== Stag3 Cohesin subunit SA-3 in Mus musculus [O70576] ==

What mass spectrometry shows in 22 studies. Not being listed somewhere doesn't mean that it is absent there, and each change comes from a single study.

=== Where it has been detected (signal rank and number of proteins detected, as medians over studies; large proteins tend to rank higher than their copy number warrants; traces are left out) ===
  spermatocytes	no. 1000 of 7000 (1 study)
  spermatogonia	no. 1500 of 5900 (2 studies, 1400 to 1500)
  round spermatids	no. 2200 of 6100 (2 studies, 2100 to 2200)
  testis	no. 3400 of 7200 (5 studies, 1500 to 6600)
  lymph node T cells	no. 3700 of 7000 (1 study)
  brain	no. 4100 of 8300 (1 study)
  embryonic stem cells	no. 3700 of 6400 (5 studies, 3400 to 3900)
  CGR8 cells	no. 3600 of 6000 (1 study)
  Th2 cells	no. 4800 of 7100 (1 study)

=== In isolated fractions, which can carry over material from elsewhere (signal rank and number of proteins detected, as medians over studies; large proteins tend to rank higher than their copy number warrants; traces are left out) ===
  embryonic stem cells, chromatin	no. 2200 of 7900 (1 study)

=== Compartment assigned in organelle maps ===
  nuclear chromatin	E14TG2a cells
  chromatin	E14TG2a cells

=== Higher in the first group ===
  sorted male germ cells from mouse testis | zygotene vs leptotene spermatocytes | 2× (n=3)

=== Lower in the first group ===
  mouse embryonic stem cell-derived gastruloids | 48 h vs 0 h | quantified only in 0 h (n=3)
  mouse embryonic stem cell-derived gastruloids | 72 h vs 0 h | quantified only in 0 h (n=3)
  mouse embryonic stem cell-derived gastruloids | 96 h vs 0 h | quantified only in 0 h (n=3)
  oocytes isolated from mouse ovaries | postnatal day 5 vs day 2 | quantified only in P2 (n=6)
  sorted male germ cells from mouse testis | early pachytene vs zygotene spermatocytes | 1.5× (n=3)

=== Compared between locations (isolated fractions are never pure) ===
  Mus musculus | GFP-positive interneurons vs GFP-negative cells, both from sham mice | 2.9× higher (n=6)